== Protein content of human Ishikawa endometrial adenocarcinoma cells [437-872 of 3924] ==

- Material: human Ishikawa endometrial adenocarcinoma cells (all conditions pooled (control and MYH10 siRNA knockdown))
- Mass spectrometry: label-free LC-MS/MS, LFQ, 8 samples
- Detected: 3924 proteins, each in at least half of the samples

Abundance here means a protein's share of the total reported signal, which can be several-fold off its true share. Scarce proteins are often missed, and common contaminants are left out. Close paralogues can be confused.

- 26S proteasome regulatory subunit 10B (PSMC6) — 0.036%
- Actin-like protein 6A (ACTL6A) — 0.036%
- Catenin alpha-1 (CTNNA1) — 0.035%
- Thioredoxin reductase 1, cytoplasmic (TXNRD1) — 0.035%
- Fatty acid CoA ligase Acsl3 (ACSL3) — 0.035%
- UMP-CMP kinase (CMPK1) — 0.035%
- Ribosomal protein eL22-like (RPL22L1) — 0.035%
- ATP synthase F(0) complex subunit f, mitochondrial (ATP5MF) — 0.035%, detected in 7 of 8
- Cytochrome b-c1 complex subunit 2, mitochondrial (UQCRC2) — 0.035%
- Small ribosomal subunit protein eS28 (RPS28) — 0.035%
- Electron transfer flavoprotein subunit alpha, mitochondrial (ETFA) — 0.035%
- Alanine--tRNA ligase, cytoplasmic (AARS1) — 0.035%
- Ribonuclease inhibitor (RNH1) — 0.034%
- Thioredoxin-related transmembrane protein 1 (TMX1) — 0.034%
- Hypoxia up-regulated protein 1 (HYOU1) — 0.034%
- Ras-related C3 botulinum toxin substrate 1 (RAC1) — 0.034%
- Fascin (FSCN1) — 0.034%
- CCHC-type zinc finger nucleic acid binding protein (CNBP) — 0.034%
- Glutathione S-transferase Mu 3 (GSTM3) — 0.034%
- Fumarate hydratase, mitochondrial (FH) — 0.034%
- Thioredoxin domain-containing protein 17 (TXNDC17) — 0.034%
- U5 small nuclear ribonucleoprotein 200 kDa helicase (SNRNP200) — 0.034%
- Lupus La protein (SSB) — 0.034%
- Calpain small subunit 1 (CAPNS1) — 0.033%
- Myotubularin-related protein 12 (MTMR12) — 0.033%, detected in 4 of 8
- 14-3-3 protein theta (YWHAQ) — 0.033%
- Protein transport protein Sec61 subunit alpha isoform 1 (SEC61A1/SEC61A2) — 0.033%
- F-actin-capping protein subunit alpha-1 (CAPZA1) — 0.033%
- Calponin-3 (CNN3) — 0.033%
- 26S proteasome regulatory subunit 8 (PSMC5) — 0.033%
- Proteasome subunit alpha type-4 (PSMA4) — 0.033%
- Sarcoplasmic/endoplasmic reticulum calcium ATPase 2 (ATP2A2) — 0.033%
- Lon protease homolog, mitochondrial (LONP1) — 0.033%
- Peroxisomal multifunctional enzyme type 2 (HSD17B4) — 0.033%
- WD repeat-containing protein 1 (WDR1) — 0.033%
- Staphylococcal nuclease domain-containing protein 1 (SND1) — 0.032%
- Gelsolin (GSN) — 0.032%
- Protein-L-isoaspartate(D-aspartate) O-methyltransferase (PCMT1) — 0.032%
- Septin-7 (SEPTIN7) — 0.032%
- C-1-tetrahydrofolate synthase, cytoplasmic (MTHFD1) — 0.032%
- CD44 antigen (CD44) — 0.032%
- Spliceosome RNA helicase DDX39B (DDX39B) — 0.032%
- Histone H1.0 (H1-0) — 0.032%
- Leucine-rich PPR motif-containing protein, mitochondrial (LRPPRC) — 0.032%
- ATPase GET3 (GET3) — 0.032%
- Threonine--tRNA ligase 1, cytoplasmic (TARS1) — 0.032%
- Adipocyte plasma membrane-associated protein (APMAP) — 0.032%
- Ras GTPase-activating protein-binding protein 1 (G3BP1) — 0.031%
- Ras-related protein Rab-14 (RAB14) — 0.031%
- Cyclin-dependent kinase 1 (CDK1) — 0.031%
- Reticulon-3 (RTN3) — 0.031%
- 26S proteasome non-ATPase regulatory subunit 1 (PSMD1) — 0.031%
- Delta-1-pyrroline-5-carboxylate synthase (ALDH18A1) — 0.031%
- Peroxiredoxin-5, mitochondrial (PRDX5) — 0.031%
- 14-3-3 protein gamma (YWHAG) — 0.031%
- Ribosomal protein eL42-like (RPL36AL/RPL36A) — 0.031%
- Vesicular integral-membrane protein VIP36 (LMAN2) — 0.031%
- Small nuclear ribonucleoprotein Sm D2 (SNRPD2) — 0.031%
- ATP-citrate synthase (ACLY) — 0.031%
- Calponin-2 (CNN2) — 0.031%
- Eukaryotic initiation factor 4A-II (EIF4A2) — 0.031%
- Guanine nucleotide-binding protein G(i) subunit alpha-2 (GNAI2) — 0.031%
- Serine/arginine-rich splicing factor 3 (SRSF3) — 0.031%
- Sterol carrier protein 2 (SCP2) — 0.03%
- TAR DNA-binding protein 43 (TARDBP) — 0.03%
- Actin-related protein 2/3 complex subunit 1B (ARPC1B) — 0.03%
- AP-3 complex subunit beta-1 (AP3B1) — 0.03%
- Ubiquitin-conjugating enzyme E2 D3 (UBE2D3/UBE2D2) — 0.03%
- NADH-cytochrome b5 reductase 3 (CYB5R3) — 0.03%
- DNA replication licensing factor MCM7 (MCM7) — 0.03%
- Pyruvate dehydrogenase E1 component subunit beta, mitochondrial (PDHB) — 0.03%
- Spectrin alpha chain, non-erythrocytic 1 (SPTAN1) — 0.03%
- Proteasome subunit beta type-3 (PSMB3) — 0.03%
- Plastin-3 (PLS3) — 0.029%
- Multifunctional protein CAD (CAD) — 0.029%
- RuvB-like 1 (RUVBL1) — 0.029%
- Serine/arginine-rich splicing factor 6 (SRSF6) — 0.029%
- MMS19 nucleotide excision repair protein homolog (MMS19) — 0.029%
- Inositol-3-phosphate synthase 1 (ISYNA1) — 0.029%
- Probable ATP-dependent RNA helicase DDX5 (DDX5) — 0.029%
- ELAV-like protein 1 (ELAVL1) — 0.029%
- Caspase-8 (CASP8) — 0.029%
- Profilin-2 (PFN2) — 0.029%
- Acetyl-CoA acetyltransferase, mitochondrial (ACAT1) — 0.029%
- Erlin-2 (ERLIN2) — 0.029%
- D-dopachrome decarboxylase (DDT/DDTL) — 0.029%
- Non-histone chromosomal protein HMG-14 (HMGN1) — 0.029%
- Membrane-associated progesterone receptor component 1 (PGRMC1) — 0.029%
- ATP-dependent 6-phosphofructokinase, liver type (PFKL) — 0.029%
- 26S proteasome non-ATPase regulatory subunit 7 (PSMD7) — 0.029%
- Bifunctional methylenetetrahydrofolate dehydrogenase/cyclohydrolase, mitochondrial (MTHFD2) — 0.029%
- Proteasome subunit alpha type-3 (PSMA3) — 0.028%
- Dihydrolipoyllysine-residue acetyltransferase component of pyruvate dehydrogenase complex, mitochondrial (DLAT) — 0.028%
- Eukaryotic translation initiation factor 3 subunit L (EIF3L) — 0.028%
- DNA-dependent protein kinase catalytic subunit (PRKDC) — 0.028%
- Proline-, glutamic acid- and leucine-rich protein 1 (PELP1) — 0.028%
- Obg-like ATPase 1 (OLA1) — 0.028%
- Proteasome subunit beta type-7 (PSMB7) — 0.028%
- Eukaryotic translation initiation factor 5 (EIF5) — 0.028%
- Coactosin-like protein (COTL1) — 0.028%
- NPC intracellular cholesterol transporter 2 (NPC2) — 0.028%
- Protein S100-A11 (S100A11) — 0.028%
- Vimentin (VIM) — 0.028%
- 26S proteasome regulatory subunit 4 (PSMC1) — 0.028%
- Serine/threonine-protein phosphatase 2A catalytic subunit beta isoform (PPP2CB) — 0.028%
- Cohesin subunit SA-2 (STAG2) — 0.028%
- Annexin A11 (ANXA11) — 0.028%
- DNA topoisomerase 1 (TOP1) — 0.028%
- Bifunctional purine biosynthesis protein ATIC (ATIC) — 0.027%
- Heterogeneous nuclear ribonucleoprotein D-like (HNRNPDL) — 0.027%
- Nuclear autoantigenic sperm protein (NASP) — 0.027%
- Inosine-5'-monophosphate dehydrogenase 2 (IMPDH2) — 0.027%
- Proteasome subunit beta type-5 (PSMB5) — 0.027%
- Vacuolar protein sorting-associated protein 35 (VPS35) — 0.027%
- Reticulocalbin-2 (RCN2) — 0.027%
- Costars family protein ABRACL (ABRACL) — 0.027%, detected in 5 of 8
- Myoferlin (MYOF) — 0.027%
- Cytoplasmic dynein 1 heavy chain 1 (DYNC1H1) — 0.027%
- Eukaryotic translation initiation factor 3 subunit A (EIF3A) — 0.027%
- Multifunctional methyltransferase subunit TRM112-like protein (TRMT112) — 0.027%, detected in 7 of 8
- Eukaryotic translation initiation factor 6 (EIF6) — 0.027%
- 26S proteasome regulatory subunit 7 (PSMC2) — 0.027%
- Cytoskeleton-associated protein 4 (CKAP4) — 0.027%
- Acid ceramidase (ASAH1) — 0.027%
- Bifunctional glutamate/proline--tRNA ligase (EPRS1) — 0.027%
- Eukaryotic translation initiation factor 2 subunit 1 (EIF2S1) — 0.027%
- Ubiquitin carboxyl-terminal hydrolase 5 (USP5) — 0.027%
- Small ribosomal subunit protein uS14 (RPS29) — 0.027%
- U3 small nucleolar RNA-interacting protein 2 (RRP9) — 0.027%
- Caprin-1 (CAPRIN1) — 0.027%
- Cold-inducible RNA-binding protein (CIRBP) — 0.027%
- Transmembrane emp24 domain-containing protein 7 (TMED7/TICAM2) — 0.027%
- Proteasome subunit beta type-4 (PSMB4) — 0.027%
- Coatomer subunit beta (COPB1) — 0.027%
- Thioredoxin-like protein 1 (TXNL1) — 0.027%
- Ubiquitin-conjugating enzyme E2 variant 1 (UBE2V1) — 0.027%
- ATP synthase F(1) complex subunit gamma, mitochondrial (ATP5F1C) — 0.027%
- B-cell receptor-associated protein 31 (BCAP31) — 0.026%
- Cytochrome c1, heme protein, mitochondrial (CYC1) — 0.026%
- Platelet-activating factor acetylhydrolase IB subunit alpha1 (PAFAH1B3) — 0.026%
- RNA-binding protein EWS (EWSR1) — 0.026%
- Actin-related protein 2 (ACTR2) — 0.026%
- Cytochrome b5 type B (CYB5B) — 0.026%
- Protein FAM3C (FAM3C) — 0.026%
- Zinc finger CCCH-type antiviral protein 1 (ZC3HAV1) — 0.026%
- Epiplakin (EPPK1) — 0.026%
- Leukotriene A-4 hydrolase (LTA4H) — 0.026%
- ATPase inhibitor, mitochondrial (ATP5IF1) — 0.026%
- Cullin-associated NEDD8-dissociated protein 1 (CAND1) — 0.026%
- CAP-Gly domain-containing linker protein 1 (CLIP1) — 0.026%
- S-adenosylhomocysteine hydrolase-like protein 1 (AHCYL1) — 0.026%
- 26S proteasome non-ATPase regulatory subunit 2 (PSMD2) — 0.026%
- Small COPII coat GTPase SAR1A (SAR1A) — 0.026%
- Transmembrane emp24 domain-containing protein 9 (TMED9) — 0.026%
- Cytosolic non-specific dipeptidase (CNDP2) — 0.026%
- Myeloid-derived growth factor (MYDGF) — 0.026%
- A-kinase anchor protein 12 (AKAP12) — 0.026%
- Tryptophan--tRNA ligase, cytoplasmic (WARS1) — 0.026%
- Succinate dehydrogenase [ubiquinone] iron-sulfur subunit, mitochondrial (SDHB) — 0.026%
- AP-1 complex subunit beta-1 (AP1B1) — 0.026%
- Probable ATP-dependent RNA helicase DDX46 (DDX46) — 0.026%
- Zinc finger CCCH-type antiviral protein 1-like (ZC3HAV1L) — 0.026%
- Trifunctional purine biosynthetic protein adenosine-3 (GART) — 0.026%
- Filamin-B (FLNB) — 0.026%
- Ribose-phosphate pyrophosphokinase 2 (PRPS2) — 0.026%
- Sodium/potassium-transporting ATPase subunit beta-1 (ATP1B1) — 0.026%
- Alpha-centractin (ACTR1A) — 0.026%
- Cystatin-B (CSTB) — 0.026%
- Dedicator of cytokinesis protein 7 (DOCK7) — 0.026%
- Cysteine and glycine-rich protein 1 (CSRP1) — 0.026%
- Glutaminase kidney isoform, mitochondrial (GLS) — 0.026%
- Phosphoserine phosphatase (PSPH) — 0.026%
- Eukaryotic translation initiation factor 4 gamma 1 (EIF4G1) — 0.026%
- 26S proteasome regulatory subunit 6B (PSMC4) — 0.025%
- Histone H2AX (H2AX) — 0.025%
- Mediator of RNA polymerase II transcription subunit 16 (MED16) — 0.025%
- Very-long-chain (3R)-3-hydroxyacyl-CoA dehydratase 3 (HACD3) — 0.025%
- Sodium-dependent phosphate transport protein 2B (SLC34A2) — 0.025%
- Microtubule-associated protein 4 (MAP4) — 0.025%
- Eukaryotic translation initiation factor 3 subunit C (EIF3C/EIF3CL) — 0.025%
- Purine nucleoside phosphorylase (PNP) — 0.025%
- Hydroxyacyl-coenzyme A dehydrogenase, mitochondrial (HADH) — 0.025%
- Phosphoglucomutase-1 (PGM1) — 0.025%
- EF-hand domain-containing protein D2 (EFHD2) — 0.025%
- Acireductone dioxygenase (ADI1) — 0.025%
- Splicing factor U2AF 35 kDa subunit (U2AF1/U2AF1L4) — 0.025%
- Heterochromatin protein 1-binding protein 3 (HP1BP3) — 0.025%
- ATP-dependent RNA helicase DDX3X (DDX3X/DDX3Y) — 0.025%
- 26S proteasome non-ATPase regulatory subunit 11 (PSMD11) — 0.025%
- Chloride intracellular channel protein 4 (CLIC4) — 0.025%
- 2-oxoglutarate dehydrogenase complex component E1 (OGDH) — 0.025%
- Eukaryotic translation initiation factor 4H (EIF4H) — 0.025%
- COP9 signalosome complex subunit 5 (COPS5) — 0.025%
- Splicing factor 3B subunit 1 (SF3B1) — 0.025%
- Superoxide dismutase [Mn], mitochondrial (SOD2) — 0.025%
- Melanoma-associated antigen D2 (MAGED2) — 0.024%
- U1 small nuclear ribonucleoprotein A (SNRPA) — 0.024%
- Sodium/potassium-transporting ATPase subunit beta-3 (ATP1B3) — 0.024%
- Metallothionein-1X (MT1X) — 0.024%
- Serine/threonine-protein phosphatase PP1-beta catalytic subunit (PPP1CB) — 0.024%
- Alpha-aminoadipic semialdehyde dehydrogenase (ALDH7A1) — 0.024%
- Puromycin-sensitive aminopeptidase (NPEPPS) — 0.024%
- Tubulin--tyrosine ligase-like protein 12 (TTLL12) — 0.024%
- Tumor-associated calcium signal transducer 2 (TACSTD2) — 0.024%
- Cytochrome c oxidase subunit 5A, mitochondrial (COX5A) — 0.024%
- Importin subunit alpha-3 (KPNA4) — 0.024%
- Isocitrate dehydrogenase [NAD] subunit alpha, mitochondrial (IDH3A) — 0.024%
- Tripeptidyl-peptidase 1 (TPP1) — 0.024%
- RNA-binding protein 3 (RBM3) — 0.024%
- Kinesin-1 heavy chain (KIF5B) — 0.024%
- 26S proteasome non-ATPase regulatory subunit 13 (PSMD13) — 0.024%
- Ubiquitin carboxyl-terminal hydrolase 14 (USP14) — 0.024%
- Serine--tRNA ligase, cytoplasmic (SARS1) — 0.023%
- ATP-binding cassette sub-family E member 1 (ABCE1) — 0.023%
- N(G),N(G)-dimethylarginine dimethylaminohydrolase 1 (DDAH1) — 0.023%
- Flavin reductase (NADPH) (BLVRB) — 0.023%
- Beta-hexosaminidase subunit beta (HEXB) — 0.023%
- Poly(U)-binding-splicing factor PUF60 (PUF60) — 0.023%
- Adenosine 5'-monophosphoramidase HINT2 (HINT2) — 0.023%
- RNA-binding protein 8A (RBM8A) — 0.023%
- 3-beta-hydroxysteroid-Delta(8),Delta(7)-isomerase (EBP) — 0.023%
- Junction plakoglobin (JUP) — 0.023%
- Aldo-keto reductase family 1 member C3 (AKR1C3) — 0.023%
- Transcription factor BTF3 homolog 4 (BTF3L4) — 0.023%
- Nuclear migration protein nudC (NUDC) — 0.023%
- UDP-glucose 4-epimerase (GALE) — 0.023%
- Cadherin-6 (CDH6) — 0.023%
- PHD finger-like domain-containing protein 5A (PHF5A) — 0.023%
- NADH dehydrogenase [ubiquinone] 1 alpha subcomplex subunit 9, mitochondrial (NDUFA9) — 0.023%
- DIS3-like exonuclease 2 (DIS3L2) — 0.023%
- Malectin (MLEC) — 0.023%
- Far upstream element-binding protein 1 (FUBP1) — 0.023%
- Lysosome-associated membrane glycoprotein 1 (LAMP1) — 0.023%
- 1,4-alpha-glucan-branching enzyme (GBE1) — 0.023%
- Glutamine--fructose-6-phosphate aminotransferase [isomerizing] 1 (GFPT1) — 0.023%
- 3'-5' RNA helicase YTHDC2 (YTHDC2) — 0.023%, detected in 7 of 8
- Procollagen-lysine,2-oxoglutarate 5-dioxygenase 1 (PLOD1) — 0.023%
- Tricarboxylate transport protein, mitochondrial (SLC25A1) — 0.022%
- Coatomer subunit alpha (COPA) — 0.022%
- Nicotinamide phosphoribosyltransferase (NAMPT) — 0.022%
- Aldo-keto reductase family 1 member A1 (AKR1A1) — 0.022%
- Vesicle-associated membrane protein-associated protein A (VAPA) — 0.022%
- MICOS complex subunit MIC60 (IMMT) — 0.022%
- Cathepsin B (CTSB) — 0.022%
- Heterogeneous nuclear ribonucleoprotein H2 (HNRNPH2) — 0.022%
- Phosphopentomutase (PGM2) — 0.022%
- Ankyrin repeat domain-containing protein 17 (ANKRD17) — 0.022%, detected in 7 of 8
- Rab11 family-interacting protein 1 (RAB11FIP1) — 0.022%
- Eukaryotic translation initiation factor 4E (EIF4E) — 0.022%
- S-methyl-5'-thioadenosine phosphorylase (MTAP) — 0.022%
- Coatomer subunit beta' (COPB2) — 0.022%
- Prolyl 4-hydroxylase subunit alpha-1 (P4HA1) — 0.022%
- CD166 antigen (ALCAM) — 0.022%
- Coatomer subunit delta (ARCN1) — 0.022%
- Septin-2 (SEPTIN2) — 0.022%
- RuvB-like 2 (RUVBL2) — 0.022%
- Small acidic protein (SMAP) — 0.022%
- Serine-threonine kinase receptor-associated protein (STRAP) — 0.022%
- Receptor expression-enhancing protein 5 (REEP5) — 0.022%
- Guanine nucleotide-binding protein G(I)/G(S)/G(T) subunit beta-2 (GNB2) — 0.022%
- 26S proteasome regulatory subunit 6A (PSMC3) — 0.022%
- Peptidyl-prolyl cis-trans isomerase F, mitochondrial (PPIF) — 0.022%
- Myotrophin (MTPN) — 0.022%
- Delta(3,5)-Delta(2,4)-dienoyl-CoA isomerase, mitochondrial (ECH1) — 0.022%
- U1 small nuclear ribonucleoprotein 70 kDa (SNRNP70) — 0.022%
- Telomere-associated protein RIF1 (RIF1) — 0.022%
- Acylamino-acid-releasing enzyme (APEH) — 0.022%
- Poly [ADP-ribose] polymerase 1 (PARP1) — 0.022%
- Cytochrome b-c1 complex subunit Rieske, mitochondrial (UQCRFS1/UQCRFS1P1) — 0.022%
- Intermembrane lipid transfer protein VPS13C (VPS13C) — 0.022%
- Elongin-C (ELOC) — 0.022%
- Glutamate--cysteine ligase catalytic subunit (GCLC) — 0.021%
- Kinectin (KTN1) — 0.021%
- Cytochrome c oxidase subunit 1 (MT-CO1) — 0.021%
- Retinaldehyde dehydrogenase 3 (ALDH1A3) — 0.021%
- Succinate-semialdehyde dehydrogenase, mitochondrial (ALDH5A1) — 0.021%
- Drebrin (DBN1) — 0.021%
- Membrane-associated progesterone receptor component 2 (PGRMC2) — 0.021%
- Arf-GAP with coiled-coil, ANK repeat and PH domain-containing protein 2 (ACAP2) — 0.021%
- DNA topoisomerase 2-alpha (TOP2A) — 0.021%
- Serine/threonine-protein kinase PAK 2 (PAK2) — 0.021%
- DNA (cytosine-5)-methyltransferase 1 (DNMT1) — 0.021%
- Protein flightless-1 homolog (FLII) — 0.021%
- Aldehyde dehydrogenase family 3 member A2 (ALDH3A2) — 0.021%
- Ras-related protein Rab-5C (RAB5C) — 0.021%
- Lysine--tRNA ligase (KARS1) — 0.021%
- ADP-ribosylation factor 5 (ARF5) — 0.021%
- Heterogeneous nuclear ribonucleoprotein U-like protein 1 (HNRNPUL1) — 0.021%
- ATP-dependent RNA helicase DHX15 (DHX15) — 0.021%
- Epidermal growth factor receptor kinase substrate 8-like protein 2 (EPS8L2) — 0.021%
- Dihydrolipoyllysine-residue succinyltransferase component of 2-oxoglutarate dehydrogenase complex, mitochondrial (DLST) — 0.021%
- Dynactin subunit 1 (DCTN1) — 0.021%
- Rho guanine nucleotide exchange factor 2 (ARHGEF2) — 0.021%
- LIM and SH3 domain protein 1 (LASP1) — 0.021%
- NADH-ubiquinone oxidoreductase 75 kDa subunit, mitochondrial (NDUFS1) — 0.021%
- Proteasome subunit beta type-2 (PSMB2) — 0.021%
- 2-hydroxyacyl-CoA lyase 2 (ILVBL) — 0.021%
- PC4 and SFRS1-interacting protein (PSIP1) — 0.02%
- DAZ-associated protein 1 (DAZAP1) — 0.02%
- Signal peptide peptidase (HM13) — 0.02%
- Adenylate kinase isoenzyme 1 (AK1) — 0.02%
- NEDD8-conjugating enzyme Ubc12 (UBE2M) — 0.02%
- SUN domain-containing protein 2 (SUN2) — 0.02%
- Leucine--tRNA ligase, cytoplasmic (LARS1) — 0.02%
- Mesencephalic astrocyte-derived neurotrophic factor (MANF) — 0.02%
- Pre-mRNA-processing-splicing factor 8 (PRPF8) — 0.02%
- Methionine--tRNA ligase, cytoplasmic (MARS1) — 0.02%
- Biotin--protein ligase (HLCS) — 0.02%, detected in 4 of 8
- Protein RCC2 (RCC2) — 0.02%
- Glucosamine 6-phosphate N-acetyltransferase (GNPNAT1) — 0.02%
- Enoyl-CoA delta isomerase 1, mitochondrial (ECI1) — 0.02%
- Cysteine and histidine-rich domain-containing protein 1 (CHORDC1) — 0.02%
- Deoxyuridine 5'-triphosphate nucleotidohydrolase, mitochondrial (DUT) — 0.02%
- eIF5-mimic protein 2 (BZW1) — 0.02%
- Gamma-enolase (ENO2) — 0.02%
- RNA-binding protein RO60 (RO60) — 0.02%
- Ribosome-binding protein 1 (RRBP1) — 0.02%
- Serine/threonine-protein phosphatase PP1-gamma catalytic subunit (PPP1CC) — 0.02%
- CYFIP-related Rac1 interactor B (CYRIB) — 0.02%
- Glycerol-3-phosphate dehydrogenase, mitochondrial (GPD2) — 0.02%
- Ubiquitin-like FUBI-ribosomal protein eS30 fusion protein (FAU) — 0.02%, detected in 7 of 8
- DNA-directed RNA polymerases I, II, and III subunit RPABC3 (POLR2H) — 0.02%
- Electrogenic aspartate/glutamate antiporter SLC25A13, mitochondrial (SLC25A13) — 0.02%
- Actin-related protein 2/3 complex subunit 2 (ARPC2) — 0.02%
- Replication protein A 70 kDa DNA-binding subunit (RPA1) — 0.02%
- Translin (TSN) — 0.02%
- Glutamate dehydrogenase 1, mitochondrial (GLUD1) — 0.02%
- Apoptosis inhibitor 5 (API5) — 0.02%
- Isochorismatase domain-containing protein 1 (ISOC1) — 0.02%
- Aflatoxin B1 aldehyde reductase member 2 (AKR7A2) — 0.02%
- ADP/ATP translocase 1 (SLC25A4) — 0.02%
- 26S proteasome non-ATPase regulatory subunit 3 (PSMD3) — 0.02%
- Calcyphosin (CAPS) — 0.02%
- Histone deacetylase 1 (HDAC1) — 0.02%
- Nuclear ubiquitous casein and cyclin-dependent kinase substrate 1 (NUCKS1) — 0.02%
- Centrin-2 (CETN2) — 0.02%
- Integrin beta-1 (ITGB1) — 0.02%
- LIM domain only protein 7 (LMO7) — 0.02%
- DNA replication licensing factor MCM4 (MCM4) — 0.019%
- Ras-related protein Rab-2A (RAB2A) — 0.019%
- Aladin (AAAS) — 0.019%
- Serine/arginine-rich splicing factor 7 (SRSF7) — 0.019%
- Electron transfer flavoprotein subunit beta (ETFB) — 0.019%
- Sphingosine-1-phosphate lyase 1 (SGPL1) — 0.019%
- DnaJ homolog subfamily A member 1 (DNAJA1) — 0.019%
- Pterin-4-alpha-carbinolamine dehydratase (PCBD1) — 0.019%
- Glyoxylate reductase/hydroxypyruvate reductase (GRHPR) — 0.019%
- LRP chaperone MESD (MESD) — 0.019%
- Coronin-1B (CORO1B) — 0.019%
- General transcription factor II-I (GTF2I) — 0.019%
- Dolichyl-diphosphooligosaccharide--protein glycosyltransferase subunit STT3A (STT3A) — 0.019%
- Cell cycle and apoptosis regulator protein 2 (CCAR2) — 0.019%
- Coatomer subunit gamma-1 (COPG1) — 0.019%
- Integrin alpha-V (ITGAV) — 0.019%
- Calcium load-activated calcium channel (TMCO1) — 0.019%
- DNA damage-binding protein 1 (DDB1) — 0.019%
- Proteasome activator complex subunit 1 (PSME1) — 0.019%
- Mitochondrial import receptor subunit TOM40 homolog (TOMM40) — 0.019%
- Gamma-glutamyl hydrolase (GGH) — 0.019%
- Adenylosuccinate synthetase isozyme 2 (ADSS2) — 0.019%
- Thymidine kinase, cytosolic (TK1) — 0.019%
- Cation-dependent mannose-6-phosphate receptor (M6PR) — 0.019%
- Adenine phosphoribosyltransferase (APRT) — 0.019%
- NAD(P)H-hydrate epimerase (NAXE) — 0.019%
- Glycogen phosphorylase, liver form (PYGL) — 0.019%
- Neurocalcin-delta (NCALD) — 0.019%
- Structural maintenance of chromosomes protein 2 (SMC2) — 0.018%
- Very long-chain specific acyl-CoA dehydrogenase, mitochondrial (ACADVL) — 0.018%
- Mitochondrial carrier homolog 2 (MTCH2) — 0.018%
- Src substrate cortactin (CTTN) — 0.018%
- Phenylalanine--tRNA ligase alpha subunit (FARSA) — 0.018%
- Neutral amino acid transporter B(0) (SLC1A5) — 0.018%
- Large ribosomal subunit protein eL38 (RPL38) — 0.018%
- Catalase (CAT) — 0.018%
- Serine/arginine-rich splicing factor 11 (SRSF11) — 0.018%
- Eukaryotic peptide chain release factor subunit 1 (ETF1) — 0.018%
- Protein mago nashi homolog (MAGOH) — 0.018%
- Cytosol aminopeptidase (LAP3) — 0.018%
- Valine--tRNA ligase (VARS1) — 0.018%
- Eukaryotic translation initiation factor 2 subunit 3 (EIF2S3/EIF2S3B) — 0.018%
- Aminoacyl tRNA synthase complex-interacting multifunctional protein 1 (AIMP1) — 0.018%
- Dynamin-2 (DNM2) — 0.018%
- Casein kinase II subunit beta (CSNK2B) — 0.018%
- Programmed cell death protein 6 (PDCD6) — 0.018%
- Protein DEK (DEK) — 0.018%
- Reticulocalbin-1 (RCN1) — 0.018%
- Stomatin-like protein 2, mitochondrial (STOML2) — 0.018%
- Septin-9 (SEPTIN9) — 0.018%
- U4/U6 small nuclear ribonucleoprotein Prp3 (PRPF3) — 0.018%
- Prolyl endopeptidase (PREP) — 0.018%
- Dynactin subunit 2 (DCTN2) — 0.018%
- Gap junction alpha-1 protein (GJA1) — 0.018%
- Vacuolar protein sorting-associated protein 29 (VPS29) — 0.018%
- SAP domain-containing ribonucleoprotein (SARNP) — 0.018%
- Twinfilin-1 (TWF1) — 0.018%
- V-type proton ATPase catalytic subunit A (ATP6V1A) — 0.018%
- Heterogeneous nuclear ribonucleoprotein U-like protein 2 (HNRNPUL2) — 0.018%
- Glutamine--tRNA ligase (QARS1) — 0.018%
- Succinate--CoA ligase [ADP/GDP-forming] subunit alpha, mitochondrial (SUCLG1) — 0.018%
- Arginine--tRNA ligase, cytoplasmic (RARS1) — 0.018%
- MICOS complex subunit MIC19 (CHCHD3) — 0.018%
- Casein kinase II subunit alpha (CSNK2A1/CSNK2A3) — 0.018%
- Ankyrin repeat and KH domain-containing protein 1 (ANKHD1) — 0.018%
- MARCKS-related protein (MARCKSL1) — 0.018%
- SRA stem-loop-interacting RNA-binding protein, mitochondrial (SLIRP) — 0.018%
- Myosin light chain 1/3, skeletal muscle isoform (MYL1/MYL3) — 0.018%
- Glycine--tRNA ligase (GARS1) — 0.017%
- Ras-related protein Rab-18 (RAB18) — 0.017%
- ADP-ribosylation factor-like protein 1 (ARL1) — 0.017%
- Transmembrane protein 33 (TMEM33) — 0.017%
- CD63 antigen (CD63) — 0.017%
- Protein SEC13 homolog (SEC13) — 0.017%
- Lipoma-preferred partner (LPP) — 0.017%
- Rho GTPase-activating protein 1 (ARHGAP1) — 0.017%
- Flotillin-1 (FLOT1) — 0.017%
- DnaJ homolog subfamily B member 11 (DNAJB11) — 0.017%
- Guanine nucleotide-binding protein G(s) subunit alpha isoforms short (GNAS) — 0.017%
- 28 kDa heat- and acid-stable phosphoprotein (PDAP1) — 0.017%
- Coronin-1C (CORO1C) — 0.017%
- Transmembrane protein 205 (TMEM205) — 0.017%
- Protein NipSnap homolog 1 (NIPSNAP1) — 0.017%
- RNA-binding motif protein, X chromosome (RBMX/RBMXL1) — 0.017%
- Mitogen-activated protein kinase 1 (MAPK1) — 0.017%
- S-adenosylmethionine synthase isoform type-2 (MAT2A) — 0.017%
- Aminoacyl tRNA synthase complex-interacting multifunctional protein 2 (AIMP2) — 0.017%
- Putative RNA-binding protein Luc7-like 2 (LUC7L2) — 0.017%
- Aspartyl/asparaginyl beta-hydroxylase (ASPH) — 0.017%
- Hydroxymethylglutaryl-CoA synthase, cytoplasmic (HMGCS1) — 0.017%
- Retinol dehydrogenase 11 (RDH11) — 0.017%
- ATP synthase F(1) complex subunit delta, mitochondrial (ATP5F1D) — 0.017%
- Cytoplasmic FMR1-interacting protein 1 (CYFIP1) — 0.017%
- Protein PRRC1 (PRRC1) — 0.017%
- Isoleucine--tRNA ligase, cytoplasmic (IARS1) — 0.017%
- Drebrin-like protein (DBNL) — 0.017%
- DnaJ homolog subfamily C member 8 (DNAJC8) — 0.017%
- Lysosome membrane protein 2 (SCARB2) — 0.017%